Title: Junction plakoglobin (JUP) in Canis lupus

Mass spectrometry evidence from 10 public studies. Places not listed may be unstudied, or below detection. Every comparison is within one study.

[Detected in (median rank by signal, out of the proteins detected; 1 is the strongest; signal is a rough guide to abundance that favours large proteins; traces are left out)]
* mammary tumor  rank 200 of 2000 (1 study)
* MDCK cells (Canis lupus familiaris with Influenza A virus)  rank 220 of 1300 (1 study)
* SI-6 cells (Canis lupus familiaris with Influenza A virus)  rank 250 of 1300 (1 study)
* endothelial colony-forming cells  rank 990 of 7200 (1 study)

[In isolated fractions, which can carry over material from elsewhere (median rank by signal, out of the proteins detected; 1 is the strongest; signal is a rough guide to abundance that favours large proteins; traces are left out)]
* MDCK cells, extracellular vesicles  rank 110 of 680 (2 studies, 100 to 120)
* distal colon, mucus  rank 400 of 3600 (1 study)
* proximal colon, mucus  rank 380 of 3200 (1 study)
* cerebrospinal fluid, extracellular vesicles  rank 280 of 1300 (1 study)
* dog uterine stromal cells, extracellular vesicles  rank 400 of 2200 (1 study)
* ileum, mucus  rank 520 of 3100 (1 study)
* cecum, mucus  rank 690 of 2700 (1 study)
* jejunum, mucus  rank 800 of 3500 (1 study)
* duodenum, mucus  rank 820 of 3300 (1 study)

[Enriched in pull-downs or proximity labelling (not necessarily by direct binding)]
* streptavidin pull-downs from canine MDCK cells stably expressing OSBP-TurboID-HA vs streptavidin pull-downs from wild-type canine MDCK cells without TurboID; OSBP-TurboID vs wild-type cells without TurboID: 2.8-fold (n=3)
* streptavidin pull-downs of biotinylated proteins from MDCK T23 cells; BirA*-Afadin fusions vs BirA* alone: 4.9-fold (n=2)

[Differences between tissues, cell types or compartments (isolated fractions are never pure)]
* pooled cerebrospinal fluid from dogs; SEC fraction 3 (EV-enriched) vs intact CSF: 86-fold higher (n=3)
* pooled cerebrospinal fluid from dogs; SEC fraction 3 vs SEC fraction 5: 39-fold higher (n=3)